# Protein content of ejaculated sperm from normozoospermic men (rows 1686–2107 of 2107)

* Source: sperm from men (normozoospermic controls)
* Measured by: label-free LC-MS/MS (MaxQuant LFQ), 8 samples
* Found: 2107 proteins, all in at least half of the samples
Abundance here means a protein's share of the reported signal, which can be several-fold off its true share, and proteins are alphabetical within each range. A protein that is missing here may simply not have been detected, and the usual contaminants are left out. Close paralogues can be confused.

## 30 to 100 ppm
* AACS – Acetoacetyl-CoA synthetase
* AASS – Alpha-aminoadipic semialdehyde synthase, mitochondrial
* ABCE1 – ATP-binding cassette sub-family E member 1
* ABCF3 – ATP-binding cassette sub-family F member 3
* ACAA1 – 3-ketoacyl-CoA thiolase, peroxisomal
* ACSS2 – Acetyl-coenzyme A synthetase, cytoplasmic
* ADAM9 – Disintegrin and metalloproteinase domain-containing protein 9
* ADCK5 – Uncharacterized aarF domain-containing protein kinase 5
* ADPRS – ADP-ribosylhydrolase ARH3
* AGPS – Alkyldihydroxyacetonephosphate synthase, peroxisomal
* AIDA – Axin interactor, dorsalization-associated protein
* ALAD – Delta-aminolevulinic acid dehydratase
* ALDH5A1 – Succinate-semialdehyde dehydrogenase, mitochondrial
* ALDH6A1 – Methylmalonate-semialdehyde/malonate-semialdehyde dehydrogenase [acylating], mitochondrial
* AMDHD2 – N-acetylglucosamine-6-phosphate deacetylase
* AOX1 – Aldehyde oxidase
* AP3D1 – AP-3 complex subunit delta-1
* ARFGAP3 – ADP-ribosylation factor GTPase-activating protein 3
* ARFGEF1 – Brefeldin A-inhibited guanine nucleotide-exchange protein 1
* ARFGEF3 – Brefeldin A-inhibited guanine nucleotide-exchange protein 3
* ARL1 – ADP-ribosylation factor-like protein 1
* ARL3 – ADP-ribosylation factor-like protein 3
* ARL6IP5 – PRA1 family protein 3
* ARMC3 – Armadillo repeat-containing protein 3
* ARMC8 – Armadillo repeat-containing protein 8
* ARPIN – Arpin
* ATG2B – Autophagy-related protein 2 homolog B
* ATG7 – Ubiquitin-like modifier-activating enzyme ATG7
* ATP2A3 – Sarcoplasmic/endoplasmic reticulum calcium ATPase 3
* BGN – Biglycan
* BLMH – Bleomycin hydrolase
* BNIP1 – Vesicle transport protein SEC20
* BPIFA3 – BPI fold-containing family A member 3
* BRI3BP – BRI3-binding protein
* C3 – Complement C3
* C6orf163 – Uncharacterized protein C6orf163
* CAB39 – Calcium-binding protein 39
* CAT – Catalase
* CATSPERG – Cation channel sperm-associated auxiliary subunit gamma
* CCDC159 – Coiled-coil domain-containing protein 159
* CCDC27 – Coiled-coil domain-containing protein 27
* CCDC63 – Coiled-coil domain-containing protein 63
* CDC34 – Ubiquitin-conjugating enzyme E2 R1
* CEP135 – Centrosomal protein of 135 kDa
* CFAP45 – Cilia- and flagella-associated protein 45
* CFAP95 – Cilia- and flagella-associated protein 95
* CHCHD3 – MICOS complex subunit MIC19
* CHMP2A – Charged multivesicular body protein 2a
* COG2 – Conserved oligomeric Golgi complex subunit 2
* COG4 – Conserved oligomeric Golgi complex subunit 4
* COPE – Coatomer subunit epsilon
* COPS5 – COP9 signalosome complex subunit 5
* COPS6 – COP9 signalosome complex subunit 6
* COPS7A – COP9 signalosome complex subunit 7a
* CSDE1 – Cold shock domain-containing protein E1
* CSNK1G1 – Casein kinase I isoform gamma-1
* CUL2 – Cullin-2
* CUL4A – Cullin-4A
* CYB5A – Cytochrome b5
* DCAF7 – DDB1- and CUL4-associated factor 7
* DNAI3 – Dynein axonemal intermediate chain 3
* DNAJC13 – DnaJ homolog subfamily C member 13
* DNM1L – Dynamin-1-like protein
* DOCK5 – Dedicator of cytokinesis protein 5
* DRG2 – Developmentally-regulated GTP-binding protein 2
* DRICH1 – Aspartate-rich protein 1
* DYNC2H1 – Cytoplasmic dynein 2 heavy chain 1
* EIF2B1 – Translation initiation factor eIF2B subunit alpha
* EIF2B2 – Translation initiation factor eIF2B subunit beta
* EIF3I – Eukaryotic translation initiation factor 3 subunit I
* EIF4E – Eukaryotic translation initiation factor 4E
* EIF4H – Eukaryotic translation initiation factor 4H
* ENTPD3 – Ectonucleoside triphosphate diphosphohydrolase 3
* EPS15 – Epidermal growth factor receptor substrate 15
* EPS8 – Epidermal growth factor receptor kinase substrate 8
* ERGIC2 – Endoplasmic reticulum-Golgi intermediate compartment protein 2
* ERLEC1 – Endoplasmic reticulum lectin 1
* EXOC3 – Exocyst complex component 3
* EXOC4 – Exocyst complex component 4
* EXOC6 – Exocyst complex component 6
* FAF2 – FAS-associated factor 2
* FAM120A – Constitutive coactivator of PPAR-gamma-like protein 1
* FAM161A – Protein FAM161A
* FAM3B – Protein FAM3B
* FAM78A – Protein FAM78A
* FCGBP – IgGFc-binding protein
* FKBP5 – Peptidyl-prolyl cis-trans isomerase FKBP5
* FLAD1 – FAD synthase
* FOLH1/FOLH1B – Glutamate carboxypeptidase 2
* FSD1L – FSD1-like protein
* FSTL1 – Follistatin-related protein 1
* GAS8 – Dynein regulatory complex subunit 4
* GEMIN4 – Gem-associated protein 4
* GGACT – Gamma-glutamylaminecyclotransferase
* GIT1 – ARF GTPase-activating protein GIT1
* GLMN – Glomulin
* GNPNAT1 – Glucosamine 6-phosphate N-acetyltransferase
* GOLPH3 – Golgi phosphoprotein 3
* GP2 – Pancreatic secretory granule membrane major glycoprotein GP2
* GPC2 – Glypican-2
* GPHN – Gephyrin
* GPR89A/GPR89B – Golgi pH regulator A
* GPS1 – COP9 signalosome complex subunit 1
* GSTA2 – Glutathione S-transferase A2
* GSTCD – Glutathione S-transferase C-terminal domain-containing protein
* HIBCH – 3-hydroxyisobutyryl-CoA hydrolase, mitochondrial
* HMGB4 – High mobility group protein B4
* HMGCS1 – Hydroxymethylglutaryl-CoA synthase, cytoplasmic
* HNRNPK – Heterogeneous nuclear ribonucleoprotein K
* HOOK1 – Protein Hook homolog 1
* IFT122 – Intraflagellar transport protein 122 homolog
* IFT70B – Intraflagellar transport protein 70B
* IGF2R – Cation-independent mannose-6-phosphate receptor
* IGFBP2 – Insulin-like growth factor-binding protein 2
* ILK – Scaffold protein ILK
* IPO9 – Importin-9
* IQUB – IQ motif and ubiquitin-like domain-containing protein
* JAK1 – Tyrosine-protein kinase JAK1
* KIAA2013 – Uncharacterized protein KIAA2013
* LCMT1 – Leucine carboxyl methyltransferase 1
* LIN7C – Protein lin-7 homolog C
* LSM2 – U6 snRNA-associated Sm-like protein LSm2
* LYPD4 – Ly6/PLAUR domain-containing protein 4
* MANF – Mesencephalic astrocyte-derived neurotrophic factor
* MAPK9 – Mitogen-activated protein kinase 9
* MCCC1 – Methylcrotonoyl-CoA carboxylase subunit alpha, mitochondrial
* METAP1 – Methionine aminopeptidase 1
* MLYCD – Malonyl-CoA decarboxylase, mitochondrial
* MMS19 – MMS19 nucleotide excision repair protein homolog
* MNS1 – Meiosis-specific nuclear structural protein 1
* MON2 – Protein MON2 homolog
* MROH1 – Maestro heat-like repeat-containing protein family member 1
* MYO1E – Unconventional myosin-Ie
* MYO5B – Unconventional myosin-Vb
* NAA15 – N-alpha-acetyltransferase 15, NatA auxiliary subunit
* NAA50 – N-alpha-acetyltransferase 50
* NAPG – Gamma-soluble NSF attachment protein
* NDUFA12 – NADH dehydrogenase [ubiquinone] 1 alpha subcomplex subunit 12
* NDUFA2 – NADH dehydrogenase [ubiquinone] 1 alpha subcomplex subunit 2
* NDUFB8 – NADH dehydrogenase [ubiquinone] 1 beta subcomplex subunit 8, mitochondrial
* NEU1 – Sialidase-1
* NOMO2/NOMO3/NOMO1 – BOS complex subunit NOMO2
* NPEPL1 – Probable aminopeptidase NPEPL1
* NPM1 – Nucleophosmin
* NPR3 – Atrial natriuretic peptide receptor 3
* NRBP1 – Nuclear receptor-binding protein
* NRP1 – Neuropilin-1
* OCRL – Inositol polyphosphate 5-phosphatase OCRL
* OPA1 – Dynamin-like GTPase OPA1, mitochondrial
* P2RX4 – P2X purinoceptor 4
* PACSIN2 – Protein kinase C and casein kinase substrate in neurons protein 2
* PEPD – Xaa-Pro dipeptidase
* PGRMC1 – Membrane-associated progesterone receptor component 1
* PHKA2 – Phosphorylase b kinase regulatory subunit alpha, liver isoform
* PHKG2 – Phosphorylase b kinase gamma catalytic chain, liver/testis isoform
* PHYHD1 – Phytanoyl-CoA dioxygenase domain-containing protein 1
* PHYKPL – 5-phosphohydroxy-L-lysine phospho-lyase
* PIGR – Polymeric immunoglobulin receptor
* PLA2G7 – Platelet-activating factor acetylhydrolase
* PLG – Plasminogen
* PNPLA6 – Patatin-like phospholipase domain-containing protein 6
* PPP5C – Serine/threonine-protein phosphatase 5
* PPP6R1 – Serine/threonine-protein phosphatase 6 regulatory subunit 1
* PRCP – Lysosomal Pro-X carboxypeptidase
* PRKCI – Protein kinase C iota type
* PRKD1 – Serine/threonine-protein kinase D1
* PRPS1 – Ribose-phosphate pyrophosphokinase 1
* PRPSAP2 – Phosphoribosyl pyrophosphate synthase-associated protein 2
* PRSS54 – Inactive serine protease 54
* QNG1 – Queuosine 5'-phosphate N-glycosylase/hydrolase
* QRICH2 – Glutamine-rich protein 2
* RAB29 – Ras-related protein Rab-7L1
* RAB3GAP2 – Rab3 GTPase-activating protein non-catalytic subunit
* RAB8B – Ras-related protein Rab-8B
* RALGAPA1 – Ral GTPase-activating protein subunit alpha-1
* RALGAPA2 – Ral GTPase-activating protein subunit alpha-2
* RALGAPB – Ral GTPase-activating protein subunit beta
* RAP2B – Ras-related protein Rap-2b
* RCN2 – Reticulocalbin-2
* RDH14 – Retinol dehydrogenase 14
* REPS2 – RalBP1-associated Eps domain-containing protein 2
* RGS22 – Regulator of G-protein signaling 22
* RNASE1 – Ribonuclease pancreatic
* RNASET2 – Ribonuclease T2
* RND2 – Rho-related GTP-binding protein RhoN
* RPL26 – Large ribosomal subunit protein uL24
* RPS24 – Small ribosomal subunit protein eS24
* RTCA – RNA 3'-terminal phosphate cyclase
* SAMM50 – Sorting and assembly machinery component 50 homolog
* SAR1B – Small COPII coat GTPase SAR1B
* SCAMP2 – Secretory carrier-associated membrane protein 2
* SCP2 – Sterol carrier protein 2
* SDF4 – 45 kDa calcium-binding protein
* SDR39U1 – Epimerase family protein SDR39U1
* SEPTIN4 – Septin-4
* SGSM3 – Small G protein signaling modulator 3
* SH3GL1 – Endophilin-A2
* SHTN1 – Shootin-1
* SLC25A12 – Electrogenic aspartate/glutamate antiporter SLC25A12, mitochondrial
* SLC33A1 – Acetyl-coenzyme A transporter 1
* SLC5A1 – Sodium/glucose cotransporter 1
* SLK – STE20-like serine/threonine-protein kinase
* SNX6 – Sorting nexin-6
* SOD3 – Extracellular superoxide dismutase [Cu-Zn]
* SPAG16 – Sperm-associated antigen 16 protein
* SPAG17 – Sperm-associated antigen 17
* SPAG9 – C-Jun-amino-terminal kinase-interacting protein 4
* SPATA33 – Spermatogenesis-associated protein 33
* SPMAP2 – Sperm microtubule associated protein 2
* SPOCK1 – Testican-1
* SPTBN1 – Spectrin beta chain, non-erythrocytic 1
* SRPK1 – SRSF protein kinase 1
* SRPRA – Signal recognition particle receptor subunit alpha
* SRPRB – Signal recognition particle receptor subunit beta
* STEAP2 – Metalloreductase STEAP2
* STK11 – Serine/threonine-protein kinase STK11
* STK24 – Serine/threonine-protein kinase 24
* STKLD1 – Serine/threonine kinase-like domain-containing protein STKLD1
* STUB1 – E3 ubiquitin-protein ligase CHIP
* STX3 – Syntaxin-3
* SYNCRIP – Heterogeneous nuclear ribonucleoprotein Q
* TAOK3 – Serine/threonine-protein kinase TAO3
* TBC1D17 – TBC1 domain family member 17
* TBK1 – Serine/threonine-protein kinase TBK1
* THOP1 – Thimet oligopeptidase
* TIPRL – TIP41-like protein
* TM9SF2 – Transmembrane 9 superfamily member 2
* TMEM191B
* TMT1A – Thiol S-methyltransferase TMT1A
* TOM1 – Target of Myb1 membrane trafficking protein
* TOM1L2 – TOM1-like protein 2
* TRIM25 – E3 ubiquitin/ISG15 ligase TRIM25
* TSFM – Elongation factor Ts, mitochondrial
* TSG101 – Tumor susceptibility gene 101 protein
* TTC21A – Tetratricopeptide repeat protein 21A
* TTC38 – Tetratricopeptide repeat protein 38
* UAP1L1 – UDP-N-acetylhexosamine pyrophosphorylase-like protein 1
* UBE2K – Ubiquitin-conjugating enzyme E2 K
* UBE3C – Ubiquitin-protein ligase E3C
* UFL1 – E3 UFM1-protein ligase 1
* UNC13B – Protein unc-13 homolog B
* USP47 – Ubiquitin carboxyl-terminal hydrolase 47
* VAMP2 – Vesicle-associated membrane protein 2
* VKORC1L1 – Vitamin K epoxide reductase complex subunit 1-like protein 1
* VPS13C – Intermembrane lipid transfer protein VPS13C
* WDR35 – WD repeat-containing protein 35
* ZC3HAV1 – Zinc finger CCCH-type antiviral protein 1
* ZNHIT2 – Zinc finger HIT domain-containing protein 2
* ZZEF1 – Zinc finger ZZ-type and EF-hand domain-containing protein 1

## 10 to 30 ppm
* ABHD17B – Alpha/beta hydrolase domain-containing protein 17B
* ACOT1/ACOT2 – Acyl-coenzyme A thioesterase 1
* AHNAK – Neuroblast differentiation-associated protein AHNAK
* AKAP12 – A-kinase anchor protein 12
* ALDH2 – Aldehyde dehydrogenase, mitochondrial
* ANKAR – Ankyrin and armadillo repeat-containing protein
* ANKRD13A – Ankyrin repeat domain-containing protein 13A
* ANTXRL – Anthrax toxin receptor-like
* APOA1 – Apolipoprotein A-I
* APOA4 – Apolipoprotein A-IV
* APOE – Apolipoprotein E
* ARG2 – Arginase-2, mitochondrial
* ARHGEF37 – Rho guanine nucleotide exchange factor 37
* ASCC3 – Activating signal cointegrator 1 complex subunit 3
* ATAD1 – Outer mitochondrial transmembrane helix translocase
* ATAD3A – ATPase family AAA domain-containing protein 3A
* ATP6V1C1 – V-type proton ATPase subunit C 1
* BCAS1 – Breast carcinoma-amplified sequence 1
* BIRC6 – Dual E2 ubiquitin-conjugating enzyme/E3 ubiquitin-protein ligase BIRC6
* BRCC3 – Lys-63-specific deubiquitinase BRCC36
* BTBD16 – BTB/POZ domain-containing protein 16
* BUB3 – Mitotic checkpoint protein BUB3
* CACNA2D2 – Voltage-dependent calcium channel subunit alpha-2/delta-2
* CAMK1 – Calcium/calmodulin-dependent protein kinase type 1
* CAST – Calpastatin
* CCDC42 – Coiled-coil domain-containing protein 42
* CCDC6 – Coiled-coil domain-containing protein 6
* CES5A – Carboxylesterase 5A
* CFAP184 – Cilia- and flagella-associated protein 184
* CHDH – Choline dehydrogenase, mitochondrial
* CHKB – Choline/ethanolamine kinase
* CHMP3 – Charged multivesicular body protein 3
* CKAP4 – Cytoskeleton-associated protein 4
* CLEC3B – Tetranectin
* CLPTM1 – Putative lipid scramblase CLPTM1
* COG3 – Conserved oligomeric Golgi complex subunit 3
* CPNE4 – Copine-4
* CRACR2A – EF-hand calcium-binding domain-containing protein 4B
* CRKL – Crk-like protein
* CRYBG3 – Very large A-kinase anchor protein
* CSK – Tyrosine-protein kinase CSK
* CUL1 – Cullin-1
* DDI2 – Protein DDI1 homolog 2
* DERA – Deoxyribose-phosphate aldolase
* DHX32 – Putative pre-mRNA-splicing factor ATP-dependent RNA helicase DHX32
* DIAPH1 – Protein diaphanous homolog 1
* DLEC1 – Deleted in lung and esophageal cancer protein 1
* DNAAF5 – Dynein axonemal assembly factor 5
* DRC7 – Dynein regulatory complex subunit 7
* EDDM3A – Epididymal secretory protein E3-alpha
* EIF2B3 – Translation initiation factor eIF2B subunit gamma
* EIF4G2 – Eukaryotic translation initiation factor 4 gamma 2
* EIF5 – Eukaryotic translation initiation factor 5
* EMC1 – ER membrane protein complex subunit 1
* ENOPH1 – Enolase-phosphatase E1
* EXOC1 – Exocyst complex component 1
* EXOC7 – Exocyst complex component 7
* FAM114A1 – Protein NOXP20
* FAM114A2 – Protein FAM114A2
* GALK2 – N-acetylgalactosamine kinase
* GAPVD1 – GTPase-activating protein and VPS9 domain-containing protein 1
* GC – Vitamin D-binding protein
* GLA – Alpha-galactosidase A
* GLG1 – Golgi apparatus protein 1
* GLTP – Glycolipid transfer protein
* GMPS – GMP synthase [glutamine-hydrolyzing]
* GNG7 – Guanine nucleotide-binding protein G(I)/G(S)/G(O) subunit gamma-7
* GRK2 – Beta-adrenergic receptor kinase 1
* GRK6 – G protein-coupled receptor kinase 6
* HARS1 – Histidine--tRNA ligase, cytoplasmic
* HS1BP3 – HCLS1-binding protein 3
* HTATIP2 – Protein HTATIP2
* IFT140 – Intraflagellar transport protein 140 homolog
* IFT20 – Intraflagellar transport protein 20 homolog
* ILVBL – 2-hydroxyacyl-CoA lyase 2
* JUP – Junction plakoglobin
* KIF1A – Kinesin-like protein KIF1A
* LASP1 – LIM and SH3 domain protein 1
* LMNTD2 – Lamin tail domain-containing protein 2
* LRSAM1 – E3 ubiquitin-protein ligase LRSAM1
* MANBA – Beta-mannosidase
* MATN2 – Matrilin-2
* MCTS1 – Malignant T-cell-amplified sequence 1
* MMAB – Corrinoid adenosyltransferase MMAB
* MMP2 – 72 kDa type IV collagenase
* MPDZ – Multiple PDZ domain protein
* MRI1 – Methylthioribose-1-phosphate isomerase
* MTAP – S-methyl-5'-thioadenosine phosphorylase
* MTX2 – Metaxin-2
* MXRA5 – Matrix-remodeling-associated protein 5
* MYL1/MYL3 – Myosin light chain 1/3, skeletal muscle isoform
* MYO5A – Unconventional myosin-Va
* NAALAD2 – N-acetylated-alpha-linked acidic dipeptidase 2
* NDUFB7 – NADH dehydrogenase [ubiquinone] 1 beta subcomplex subunit 7
* NDUFS2 – NADH dehydrogenase [ubiquinone] iron-sulfur protein 2, mitochondrial
* NIF3L1 – NIF3-like protein 1
* NPDC1 – Neural proliferation differentiation and control protein 1
* NUP43 – Nucleoporin Nup43
* NUP85 – Nuclear pore complex protein Nup85
* NWD1 – NACHT domain- and WD repeat-containing protein 1
* NXN – Nucleoredoxin
* OXSR1 – Serine/threonine-protein kinase OSR1
* PAK2 – Serine/threonine-protein kinase PAK 2
* PARS2 – Probable proline--tRNA ligase, mitochondrial
* PDCD5 – Programmed cell death protein 5
* PDE11A – Dual 3',5'-cyclic-AMP and -GMP phosphodiesterase 11A
* PDE12 – 2',5'-phosphodiesterase 12
* PITPNB – Phosphatidylinositol transfer protein beta isoform
* PLEC – Plectin
* PLOD1 – Procollagen-lysine,2-oxoglutarate 5-dioxygenase 1
* PPM1H – Protein phosphatase 1H
* PPP6R3 – Serine/threonine-protein phosphatase 6 regulatory subunit 3
* PRDX3 – Thioredoxin-dependent peroxide reductase, mitochondrial
* PRMT1 – Protein arginine N-methyltransferase 1
* PRSS50 – Probable threonine protease PRSS50
* PSMD10 – 26S proteasome non-ATPase regulatory subunit 10
* PTPN23 – Tyrosine-protein phosphatase non-receptor type 23
* PTPRJ – Receptor-type tyrosine-protein phosphatase eta
* RABEP2 – Rab GTPase-binding effector protein 2
* RASA1 – Ras GTPase-activating protein 1
* RHEB – GTP-binding protein Rheb
* RHPN2 – Rhophilin-2
* RMC1 – Regulator of MON1-CCZ1 complex
* ROCK1 – Rho-associated protein kinase 1
* RPL36 – Large ribosomal subunit protein eL36
* RPS10
* SAXO4 – Stabilizer of axonemal microtubules 4
* SCAMP1 – Secretory carrier-associated membrane protein 1
* SCYL1 – N-terminal kinase-like protein
* SEPHS1 – Selenide, water dikinase 1
* SERPINA7 – Thyroxine-binding globulin
* SETD7 – Histone-lysine N-methyltransferase SETD7
* SH3GLB2 – Endophilin-B2
* SIAE – Sialate O-acetylesterase
* SLC25A4 – ADP/ATP translocase 1
* SMAD2 – Mothers against decapentaplegic homolog 2
* SPTAN1 – Spectrin alpha chain, non-erythrocytic 1
* SSH3 – Protein phosphatase Slingshot homolog 3
* STK38L – Serine/threonine-protein kinase 38-like
* STPG1 – O(6)-methylguanine-induced apoptosis 2
* SUMF2 – Inactive C-alpha-formylglycine-generating enzyme 2
* SURF4 – Surfeit locus protein 4
* TBC1D15 – TBC1 domain family member 15
* TEX38 – Testis-expressed protein 38
* TM9SF3 – Transmembrane 9 superfamily member 3
* TMEM120A – Transmembrane protein 120A
* TPM1 – Tropomyosin alpha-1 chain
* TPMT – Thiopurine S-methyltransferase
* TRIM36 – E3 ubiquitin-protein ligase TRIM36
* TTC21B – Tetratricopeptide repeat protein 21B
* TTC27 – Tetratricopeptide repeat protein 27
* TTC39A – Tetratricopeptide repeat protein 39A
* TXNDC16 – Thioredoxin domain-containing protein 16
* UBE2O – (E3-independent) E2 ubiquitin-conjugating enzyme
* UBTD2 – Ubiquitin domain-containing protein 2
* UCHL5 – Ubiquitin carboxyl-terminal hydrolase isozyme L5
* UPF1 – Regulator of nonsense transcripts 1
* USP24 – Ubiquitin carboxyl-terminal hydrolase 24
* USP4 – Ubiquitin carboxyl-terminal hydrolase 4
* VAC14 – Protein VAC14 homolog
* VPS11 – Vacuolar protein sorting-associated protein 11 homolog
* VPS16 – Vacuolar protein sorting-associated protein 16 homolog
* WDR37 – WD repeat-containing protein 37
* ZNRD2 – Protein ZNRD2

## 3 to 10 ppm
* AP1G2 – AP-1 complex subunit gamma-like 2
* CD14 – Monocyte differentiation antigen CD14
* GLB1 – Beta-galactosidase
* LIPG – Endothelial lipase
* MSLN – Mesothelin
* PACS1 – Phosphofurin acidic cluster sorting protein 1
* RNF213 – E3 ubiquitin-protein ligase RNF213
* TACC2 – Transforming acidic coiled-coil-containing protein 2
* ZSWIM8 – Zinc finger SWIM domain-containing protein 8